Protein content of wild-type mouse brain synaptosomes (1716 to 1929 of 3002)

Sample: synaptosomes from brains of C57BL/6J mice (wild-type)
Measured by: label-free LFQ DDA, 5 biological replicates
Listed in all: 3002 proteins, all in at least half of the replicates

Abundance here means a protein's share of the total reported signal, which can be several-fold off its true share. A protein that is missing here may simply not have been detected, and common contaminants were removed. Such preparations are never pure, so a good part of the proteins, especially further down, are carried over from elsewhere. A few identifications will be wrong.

| Rank | Gene name | Protein name | Amount (ppm) | Found in | Usual location |
| --- | --- | --- | --- | --- | --- |
| 1716 | Isyna1 | Inositol-3-phosphate synthase 1 | 27 | 5/5 | cytoplasm |
| 1717 | Sugt1 | Protein SGT1 homolog | 27 | 5/5 | cytoplasm and nucleus |
| 1718 | Ppp6c | Serine/threonine-protein phosphatase 6 catalytic subunit | 27 | 5/5 | mitochondrion and cytoplasm |
| 1719 | Trappc3 | Trafficking protein particle complex subunit 3 | 27 | 5/5 | Golgi and endoplasmic reticulum |
| 1720 | Csnk1d | Casein kinase I isoform delta | 27 | 5/5 | cytoplasm and nucleus |
| 1721 | Ca4 | Carbonic anhydrase 4 | 27 | 5/5 | cell membrane |
| 1722 | Ensa | Alpha-endosulfine | 27 | 5/5 | cytoplasm |
| 1723 | Nrxn2 | Neurexin-2 | 27 | 5/5 | presynaptic cell membrane |
| 1724 | Ppp2ca | Serine/threonine-protein phosphatase 2A catalytic subunit alpha isoform | 27 | 3/5 | cytoplasm and nucleus |
| 1725 | Hccs | Holocytochrome c-type synthase | 27 | 5/5 | mitochondrion and membrane |
| 1726 | L2hgdh | L-2-hydroxyglutarate dehydrogenase, mitochondrial | 27 | 5/5 | mitochondrion |
| 1727 | Rab8b | Ras-related protein Rab-8B | 27 | 5/5 | cell membrane and cytoplasmic vesicle |
| 1728 | Cyth2/Cyth1 | Cytohesin-2 | 27 | 5/5 | cell membrane and cytoplasm |
| 1729 | Bcas3 | BCAS3 microtubule associated cell migration factor | 27 | 5/5 | nucleus and cytoplasm |
| 1730 | Hsd17b8 | (3R)-3-hydroxyacyl-CoA dehydrogenase | 27 | 5/5 | mitochondrion |
| 1731 | Xpo7 | Exportin-7 | 27 | 5/5 | cytoplasm and nucleus |
| 1732 | Sars2 | Serine--tRNA ligase, mitochondrial | 27 | 5/5 | mitochondrion |
| 1733 | Atpaf1 | ATP synthase mitochondrial F1 complex assembly factor 1 | 27 | 5/5 | mitochondrion |
| 1734 | Rab11fip2 | Rab11 family-interacting protein 2 | 27 | 5/5 | cell membrane and recycling endosome membrane |
| 1735 | Blvra | Biliverdin reductase A | 27 | 5/5 | cytoplasm and cytosol |
| 1736 | Sec23a | Protein transport protein Sec23A | 27 | 5/5 | cytoplasmic vesicle and copii-coated vesicle membrane |
| 1737 | Ubr4 | E3 ubiquitin-protein ligase UBR4 | 27 | 5/5 | cytoplasm and cytoskeleton |
| 1738 | Ncan | Neurocan core protein | 27 | 5/5 | secreted |
| 1739 | Slc2a13 | Proton myo-inositol cotransporter | 27 | 5/5 | cell membrane |
| 1740 | Atl2 | Atlastin-2 | 27 | 5/5 | endoplasmic reticulum |
| 1741 | Ctnna1 | Catenin alpha-1 | 27 | 5/5 | cytoplasm and cytoskeleton |
| 1742 | Magi1 | Membrane-associated guanylate kinase, WW and PDZ domain-containing protein 1 | 27 | 5/5 | cytoplasm and cell membrane |
| 1743 | Lrrc4b | Leucine-rich repeat-containing protein 4B | 27 | 5/5 | membrane and presynaptic cell membrane |
| 1744 | Suox | Sulfite oxidase, mitochondrial | 27 | 5/5 | mitochondrion |
| 1745 | Snx5 | Sorting nexin-5 | 27 | 5/5 | endosome and early endosome |
| 1746 | Ghitm | Growth hormone-inducible transmembrane protein | 26 | 5/5 | mitochondrion |
| 1747 | Ddc | Aromatic-L-amino-acid decarboxylase | 26 | 5/5 |  |
| 1748 | Vps50 | Syndetin | 26 | 5/5 | recycling endosome and membrane |
| 1749 | Reep2 | Receptor expression-enhancing protein 2 | 26 | 5/5 | membrane |
| 1750 | Cep170b | Centrosomal protein of 170 kDa protein B | 26 | 5/5 | cytoplasm and cytoskeleton |
| 1751 | Dag1 | Dystroglycan 1 | 26 | 5/5 | secreted and extracellular space |
| 1752 | Gabarapl2 | Gamma-aminobutyric acid receptor-associated protein-like 2 | 26 | 5/5 | cytoplasmic vesicle and autophagosome |
| 1753 | Faf2 | FAS-associated factor 2 | 26 | 5/5 | cytoplasm and lipid droplet |
| 1754 | Ptgr2 | Prostaglandin reductase 2 | 26 | 5/5 | cytoplasm |
| 1755 | Fgf12 | Fibroblast growth factor 12 | 26 | 5/5 | nucleus |
| 1756 | Rack1 | Small ribosomal subunit protein RACK1 | 26 | 5/5 | cell membrane and cytoplasm |
| 1757 | Mrps34 | Small ribosomal subunit protein mS34 | 26 | 5/5 | mitochondrion |
| 1758 | Scn1a | Sodium channel protein type 1 subunit alpha | 26 | 5/5 | cell membrane |
| 1759 | Ptpmt1 | Phosphatidylglycerophosphatase and protein-tyrosine phosphatase 1 | 26 | 5/5 | mitochondrion |
| 1760 | Nwd2 | NACHT and WD repeat domain-containing protein 2 | 26 | 5/5 |  |
| 1761 | Fah | Fumarylacetoacetase | 26 | 5/5 |  |
| 1762 | Cacna1a | Voltage-dependent P/Q-type calcium channel subunit alpha-1A | 26 | 5/5 | cell membrane |
| 1763 | Adck1 | AarF domain-containing protein kinase 1 | 26 | 5/5 | mitochondrion |
| 1764 | Chmp6 | Charged multivesicular body protein 6 | 26 | 5/5 | endomembrane system and endosome membrane |
| 1765 | Tiprl | TIP41-like protein | 25 | 5/5 | cytoplasm |
| 1766 | Gcsh | Glycine cleavage system H protein, mitochondrial | 25 | 5/5 | mitochondrion |
| 1767 | Sema7a | Semaphorin-7A | 25 | 5/5 | cell membrane |
| 1768 | Cops7a | COP9 signalosome complex subunit 7a | 25 | 5/5 | cytoplasm and nucleus |
| 1769 | Dnajb6 | DnaJ homolog subfamily B member 6 | 25 | 5/5 | cytoplasm and perinuclear region |
| 1770 | Pmpcb | Mitochondrial-processing peptidase subunit beta | 25 | 5/5 | mitochondrion |
| 1771 | Iscu | Iron-sulfur cluster assembly enzyme ISCU | 25 | 5/5 | mitochondrion |
| 1772 | Snx6 | Sorting nexin-6 | 25 | 5/5 | early endosome membrane and cytoplasmic vesicle |
| 1773 | Elmo1 | Engulfment and cell motility protein 1 | 25 | 5/5 | cytoplasm and cell membrane |
| 1774 | Sparcl1 | SPARC-like protein 1 | 25 | 5/5 | secreted and extracellular space |
| 1775 | Idi1 | Isopentenyl-diphosphate Delta-isomerase 1 | 25 | 5/5 | peroxisome |
| 1776 | Plch2 | 1-phosphatidylinositol 4,5-bisphosphate phosphodiesterase eta-2 | 25 | 5/5 | cytoplasm and cell membrane |
| 1777 | Actr10 | Actin-related protein 10 | 25 | 5/5 | cytoplasm and cytoskeleton |
| 1778 | Eprs1 | Bifunctional glutamate/proline--tRNA ligase | 25 | 5/5 | cytoplasm and cytosol |
| 1779 | Rpl17 | Large ribosomal subunit protein uL22 | 25 | 5/5 | cytoplasm |
| 1780 | Camsap3 | Calmodulin-regulated spectrin-associated protein 3 | 25 | 5/5 | cytoplasm and cytoskeleton |
| 1781 | Rpl13 | Large ribosomal subunit protein eL13 | 25 | 5/5 | cytoplasm |
| 1782 | Agpat3 | 1-acyl-sn-glycerol-3-phosphate acyltransferase gamma | 25 | 5/5 | endoplasmic reticulum and nucleus |
| 1783 | Rrbp1 | Ribosome-binding protein 1 | 25 | 5/5 | endoplasmic reticulum |
| 1784 | Scfd1 | Sec1 family domain-containing protein 1 | 25 | 5/5 | cytoplasm and endoplasmic reticulum |
| 1785 | Dnajb4 | DnaJ homolog subfamily B member 4 | 25 | 5/5 | cytoplasm and cell membrane |
| 1786 | Usp7 | Ubiquitin carboxyl-terminal hydrolase 7 | 25 | 5/5 | nucleus and cytoplasm |
| 1787 | Elmod1 | ELMO domain-containing protein 1 | 25 | 5/5 |  |
| 1788 | Tmed9 | Transmembrane emp24 domain-containing protein 9 | 25 | 5/5 | endoplasmic reticulum and Golgi |
| 1789 | Mrps9 | Small ribosomal subunit protein uS9m | 25 | 5/5 | mitochondrion |
| 1790 | Ergic1 | Endoplasmic reticulum-Golgi intermediate compartment protein 1 | 25 | 5/5 | endoplasmic reticulum and Golgi |
| 1791 | Acads | Short-chain specific acyl-CoA dehydrogenase, mitochondrial | 24 | 5/5 | mitochondrion |
| 1792 | Fnbp1 | Formin-binding protein 1 | 24 | 5/5 | cytoplasm and cytoskeleton |
| 1793 | Tf | Serotransferrin | 24 | 5/5 | secreted |
| 1794 | Slc39a10 | Zinc transporter ZIP10 | 24 | 5/5 | cell membrane and apical cell membrane |
| 1795 | Crkl | Crk-like protein | 24 | 5/5 |  |
| 1796 | Daam1 | Disheveled-associated activator of morphogenesis 1 | 24 | 5/5 | cytoplasm and cytoskeleton |
| 1797 | Clint1 | Clathrin interactor 1 | 24 | 5/5 | cytoplasm and perinuclear region |
| 1798 | Pgs1 | CDP-diacylglycerol--glycerol-3-phosphate 3-phosphatidyltransferase, mitochondrial | 24 | 5/5 | mitochondrion |
| 1799 | Ptcd3 | Small ribosomal subunit protein mS39 | 24 | 5/5 | mitochondrion |
| 1800 | Snx3 | Sorting nexin-3 | 24 | 5/5 | early endosome and cytoplasmic vesicle |
| 1801 | Dmac2l | ATP synthase subunit s, mitochondrial | 24 | 5/5 | mitochondrion |
| 1802 | Padi2 | Protein-arginine deiminase type-2 | 24 | 5/5 | cytoplasm |
| 1803 | Mrps22 | Small ribosomal subunit protein mS22 | 24 | 5/5 | mitochondrion |
| 1804 | Abcb8 | Mitochondrial potassium channel ATP-binding subunit | 24 | 5/5 | mitochondrion |
| 1805 | Ptk2 | Focal adhesion kinase 1 | 24 | 5/5 | cell junction and focal adhesion |
| 1806 | Rtn4ip1 | NAD(P)H oxidoreductase RTN4IP1, mitochondrial | 24 | 5/5 | mitochondrion |
| 1807 | Hsd17b11 | Estradiol 17-beta-dehydrogenase 11 | 24 | 5/5 | endoplasmic reticulum and lipid droplet |
| 1808 | Arl6ip5 | PRA1 family protein 3 | 24 | 5/5 | endoplasmic reticulum and cell membrane |
| 1809 | Bcr | Breakpoint cluster region protein | 24 | 5/5 | postsynaptic density and cell projection |
| 1810 | Btbd8 | BTB/POZ domain-containing protein 8 | 24 | 5/5 | cell projection and axon |
| 1811 | Isca2 | Iron-sulfur cluster assembly 2 homolog, mitochondrial | 24 | 5/5 | mitochondrion |
| 1812 | Pak2 | Serine/threonine-protein kinase PAK 2 | 24 | 5/5 | cytoplasm and nucleus |
| 1813 | Brsk2 | Serine/threonine-protein kinase BRSK2 | 24 | 5/5 | cytoplasm and cytoskeleton |
| 1814 | Coro2a | Coronin-2A | 24 | 5/5 |  |
| 1815 | Enah | Protein enabled homolog | 24 | 5/5 | cytoplasm and cytoskeleton |
| 1816 | Nisch | Nischarin | 24 | 5/5 | cell membrane and cytoplasm |
| 1817 | Cdv3 | Protein CDV3 | 24 | 5/5 | cytoplasm |
| 1818 | Mob4 | MOB-like protein phocein | 24 | 5/5 | cytoplasm and perinuclear region |
| 1819 | Ftl1 | Ferritin light chain 1 | 24 | 5/5 | cytoplasm and cytoplasmic vesicle |
| 1820 | Csde1 | Cold shock domain-containing protein E1 | 24 | 5/5 | cytoplasm and stress granule |
| 1821 | Armc6 | Armadillo repeat-containing protein 6 | 23 | 5/5 |  |
| 1822 | Diras1 | GTP-binding protein Di-Ras1 | 23 | 5/5 | cell membrane |
| 1823 | Sorbs1 | Sorbin and SH3 domain-containing protein 1 | 23 | 5/5 | cell junction and adherens junction |
| 1824 | Tsn | Translin | 23 | 5/5 | cytoplasm and nucleus |
| 1825 | Kpna3 | Importin subunit alpha-4 | 23 | 5/5 | cytoplasm and nucleus |
| 1826 | Gdpd1 | Lysophospholipase D GDPD1 | 23 | 5/5 | cytoplasm and membrane |
| 1827 | Gnpda2 | Glucosamine-6-phosphate deaminase 2 | 23 | 5/5 | cytoplasm |
| 1828 | Neo1 | Neogenin | 23 | 5/5 | cell membrane |
| 1829 | Btbd17 | BTB/POZ domain-containing protein 17 | 23 | 5/5 | secreted |
| 1830 | Hmgcs1 | Hydroxymethylglutaryl-CoA synthase, cytoplasmic | 23 | 5/5 | cytoplasm |
| 1831 | Vps11 | Vacuolar protein sorting-associated protein 11 homolog | 23 | 5/5 | late endosome membrane and lysosome |
| 1832 | Ddhd2 | Triacylglycerol hydrolase DDHD2 | 23 | 5/5 | cytoplasm and cytosol |
| 1833 | Plgrkt | Plasminogen receptor (KT) | 23 | 5/5 | cell membrane |
| 1834 | Bckdk | Branched-chain alpha-ketoacid dehydrogenase kinase | 23 | 5/5 | mitochondrion |
| 1835 | Rps16 | Small ribosomal subunit protein uS9 | 23 | 5/5 | cytoplasm and nucleus |
| 1836 | Cox7c | Cytochrome c oxidase subunit 7C, mitochondrial | 23 | 5/5 | mitochondrion |
| 1837 | Lnpk | Endoplasmic reticulum junction formation protein lunapark | 23 | 5/5 | endoplasmic reticulum |
| 1838 | Sik3 | Serine/threonine-protein kinase SIK3 | 23 | 5/5 | cytoplasm |
| 1839 | Rftn2 | Raftlin-2 | 23 | 5/5 | cell membrane |
| 1840 | Rabl6 | Rab-like protein 6 | 23 | 5/5 | nucleus and cytoplasm |
| 1841 | Neto2 | Neuropilin and tolloid-like protein 2 | 23 | 5/5 | cell membrane |
| 1842 | Slc39a12 | Zinc transporter ZIP12 | 23 | 5/5 | membrane |
| 1843 | Grk2 | Beta-adrenergic receptor kinase 1 | 23 | 5/5 | cytoplasm and cell membrane |
| 1844 | Eef1b | Elongation factor 1-beta | 23 | 5/5 |  |
| 1845 | Rpl26 | Large ribosomal subunit protein uL24 | 23 | 5/5 | cytoplasm |
| 1846 | Psmd5 | 26S proteasome non-ATPase regulatory subunit 5 | 23 | 5/5 |  |
| 1847 | Tdrkh | Tudor and KH domain-containing protein | 23 | 5/5 | cytoplasm and mitochondrion |
| 1848 | Arfgef2 | Brefeldin A-inhibited guanine nucleotide-exchange protein 2 | 23 | 5/5 | cytoplasm and membrane |
| 1849 | Abhd10 | Palmitoyl-protein thioesterase ABHD10, mitochondrial | 23 | 5/5 | mitochondrion |
| 1850 | Mblac2 | Acyl-coenzyme A thioesterase MBLAC2 | 23 | 5/5 | endoplasmic reticulum and cell membrane |
| 1851 | Exoc3 | Exocyst complex component 3 | 22 | 5/5 | cytoplasm and perinuclear region |
| 1852 | Ncs1 | Neuronal calcium sensor 1 | 22 | 5/5 | Golgi and postsynaptic density |
| 1853 | Cpox | Oxygen-dependent coproporphyrinogen-III oxidase, mitochondrial | 22 | 5/5 | mitochondrion |
| 1854 | Myadm | Myeloid-associated differentiation marker | 22 | 5/5 | membrane |
| 1855 | Entpd2 | Ectonucleoside triphosphate diphosphohydrolase 2 | 22 | 5/5 | cell membrane |
| 1856 | Rpl18 | Large ribosomal subunit protein eL18 | 22 | 5/5 | cytoplasm and cytosol |
| 1857 | Mcts1/Mcts2 | Malignant T-cell-amplified sequence 1 | 22 | 5/5 | cytoplasm |
| 1858 | Csnk1g1 | Casein kinase I isoform gamma-1 | 22 | 5/5 | cytoplasm |
| 1859 | Rars1 | Arginine--tRNA ligase, cytoplasmic | 22 | 5/5 | cytoplasm and cytosol |
| 1860 | Msra | Mitochondrial peptide methionine sulfoxide reductase | 22 | 5/5 | mitochondrion and cytoplasm |
| 1861 | Mtmr2 | Phosphatidylinositol-3,5-bisphosphate 3-phosphatase MTMR2 | 22 | 5/5 | cytoplasm and early endosome membrane |
| 1862 | Iqsec3 | IQ motif and SEC7 domain-containing protein 3 | 22 | 5/5 | cytoplasm and postsynaptic density |
| 1863 | Cnn3 | Calponin-3 | 22 | 5/5 |  |
| 1864 | Hnrnpl | Heterogeneous nuclear ribonucleoprotein L | 22 | 5/5 | nucleus and nucleoplasm |
| 1865 | Lin7b | Protein lin-7 homolog B | 22 | 5/5 | cell membrane and basolateral cell membrane |
| 1866 | Rabgap1 | Rab GTPase-activating protein 1 | 22 | 5/5 | cytoplasm and cytosol |
| 1867 | Dhodh | Dihydroorotate dehydrogenase (quinone), mitochondrial | 22 | 5/5 | mitochondrion |
| 1868 | Dynlt3 | Dynein light chain Tctex-type 3 | 22 | 4/5 | nucleus and cytoplasm |
| 1869 | Eri3 | ERI1 exoribonuclease 3 | 22 | 5/5 |  |
| 1870 | Cpm | Carboxypeptidase M | 22 | 5/5 | cell membrane |
| 1871 | Slc25a20 | Mitochondrial carnitine/acylcarnitine carrier protein | 22 | 5/5 | mitochondrion |
| 1872 | Acaca | Acetyl-CoA carboxylase 1 | 22 | 5/5 | cytoplasm and cytosol |
| 1873 | Grm7 | Metabotropic glutamate receptor 7 | 22 | 5/5 | cell membrane |
| 1874 | Kcna1 | Potassium voltage-gated channel subfamily A member 1 | 22 | 5/5 | cell membrane and cell projection |
| 1875 | Ndel1 | Nuclear distribution protein nudE-like 1 | 22 | 5/5 | cytoplasm and cytoskeleton |
| 1876 | Mat2a | S-adenosylmethionine synthase isoform type-2 | 22 | 5/5 |  |
| 1877 | Pam16 | Mitochondrial import inner membrane translocase subunit TIM16 | 22 | 5/5 | mitochondrion |
| 1878 | Clasp1 | CLIP-associating protein 1 | 22 | 5/5 | cytoplasm and cytoskeleton |
| 1879 | Uimc1 | BRCA1-A complex subunit RAP80 | 22 | 3/5 | nucleus |
| 1880 | Gclc | Glutamate--cysteine ligase catalytic subunit | 22 | 5/5 |  |
| 1881 | Trim9 | E3 ubiquitin-protein ligase TRIM9 | 22 | 5/5 | cytoplasm and cell projection |
| 1882 | Dmxl1 | DmX-like protein 1 | 21 | 4/5 |  |
| 1883 | Bag6 | Large proline-rich protein BAG6 | 21 | 5/5 | cytoplasm and cytosol |
| 1884 | Ptprn | Receptor-type tyrosine-protein phosphatase-like N | 21 | 5/5 | membrane and cytoplasmic vesicle |
| 1885 | Rps9 | Small ribosomal subunit protein uS4 | 21 | 5/5 | cytoplasm and nucleus |
| 1886 | Rps8 | Small ribosomal subunit protein eS8 | 21 | 5/5 | cytoplasm and membrane |
| 1887 | Cpne4 | Copine-4 | 21 | 5/5 |  |
| 1888 | Cryzl2 | Quinone oxidoreductase-like protein 2 | 21 | 5/5 |  |
| 1889 | Begain | Brain-enriched guanylate kinase-associated protein | 21 | 5/5 | cytoplasm and membrane |
| 1890 | Sirt5 | NAD-dependent protein deacylase sirtuin-5, mitochondrial | 21 | 5/5 | mitochondrion and cytoplasm |
| 1891 | Rab33b | Ras-related protein Rab-33B | 21 | 5/5 | Golgi and preautophagosomal structure membrane |
| 1892 | Rpl11 | Large ribosomal subunit protein uL5 | 21 | 5/5 | nucleus and nucleolus |
| 1893 | Cpt1a | Carnitine O-palmitoyltransferase 1, liver isoform | 21 | 5/5 | mitochondrion |
| 1894 | Hapln4 | Hyaluronan and proteoglycan link protein 4 | 21 | 5/5 | secreted and extracellular space |
| 1895 | Rnf14 | E3 ubiquitin-protein ligase RNF14 | 21 | 5/5 | cytoplasm and nucleus |
| 1896 | Rpl8 | Large ribosomal subunit protein uL2 | 21 | 5/5 | cytoplasm |
| 1897 | Dcakd | Dephospho-CoA kinase domain-containing protein | 21 | 5/5 |  |
| 1898 | Clvs1 | Clavesin-1 | 21 | 5/5 | Golgi and early endosome membrane |
| 1899 | Strn3 | Striatin-3 | 21 | 5/5 | cytoplasm and membrane |
| 1900 | Hnrnpu | Heterogeneous nuclear ribonucleoprotein U | 21 | 5/5 | nucleus and chromosome |
| 1901 | Dap3 | Small ribosomal subunit protein mS29 | 21 | 5/5 | mitochondrion |
| 1902 | Opalin | Opalin | 21 | 5/5 | cell membrane |
| 1903 | Atp9a | Probable phospholipid-transporting ATPase IIA | 21 | 5/5 | early endosome membrane and recycling endosome membrane |
| 1904 | Rpl21 | Large ribosomal subunit protein eL21 | 21 | 5/5 | cytoplasm and cytosol |
| 1905 | Maip1 | m-AAA protease-interacting protein 1, mitochondrial | 21 | 5/5 | mitochondrion |
| 1906 | Gpc4 | Glypican-4 | 21 | 5/5 | cell membrane and secreted |
| 1907 | Mlycd | Malonyl-CoA decarboxylase, mitochondrial | 21 | 5/5 | cytoplasm and mitochondrion |
| 1908 | Ruvbl1 | RuvB-like 1 | 21 | 5/5 | nucleus and nucleoplasm |
| 1909 | Eipr1 | EARP and GARP complex-interacting protein 1 | 21 | 5/5 | Golgi |
| 1910 | Gpx1 | Glutathione peroxidase 1 | 21 | 5/5 | cytoplasm and mitochondrion |
| 1911 | Vps52 | Vacuolar protein sorting-associated protein 52 homolog | 21 | 5/5 | Golgi and endosome membrane |
| 1912 | Ddah2 | Putative hydrolase DDAH2 | 21 | 5/5 | cytoplasm and mitochondrion |
| 1913 | Tmod1 | Tropomodulin-1 | 21 | 5/5 | cytoplasm and cytoskeleton |
| 1914 | Dock3 | Dedicator of cytokinesis protein 3 | 21 | 5/5 | cytoplasm |
| 1915 | Pde4d | 3',5'-cyclic-AMP phosphodiesterase 4D | 21 | 5/5 | cytoplasm and membrane |
| 1916 | Rpl18a | Large ribosomal subunit protein eL20 | 21 | 5/5 | cytoplasm |
| 1917 | Glrx | Glutaredoxin-1 | 21 | 5/5 | cytoplasm |
| 1918 | Scrn3 | Secernin-3 | 21 | 5/5 |  |
| 1919 | Pdcd10 | Programmed cell death protein 10 | 21 | 5/5 | cytoplasm and Golgi |
| 1920 | Erp29 | Endoplasmic reticulum resident protein 29 | 21 | 5/5 | endoplasmic reticulum and melanosome |
| 1921 | Ppp1r21 | Protein phosphatase 1 regulatory subunit 21 | 21 | 5/5 | early endosome |
| 1922 | Mpc1 | Mitochondrial pyruvate carrier 1 | 21 | 5/5 | mitochondrion |
| 1923 | Fxn | Frataxin, mitochondrial | 21 | 5/5 | mitochondrion and cytoplasm |
| 1924 | Sord | Sorbitol dehydrogenase | 21 | 5/5 | mitochondrion and cell projection |
| 1925 | Dnajb11 | DnaJ homolog subfamily B member 11 | 21 | 5/5 | endoplasmic reticulum |
| 1926 | Nmt2 | Glycylpeptide N-tetradecanoyltransferase 2 | 20 | 5/5 | cytoplasm and membrane |
| 1927 | Stx16 | Syntaxin-16 | 20 | 5/5 | Golgi |
| 1928 | Lyrm4 | LYR motif-containing protein 4 | 20 | 5/5 | mitochondrion and nucleus |
| 1929 | Ptgr3 | Prostaglandin reductase-3 | 20 | 5/5 | peroxisome |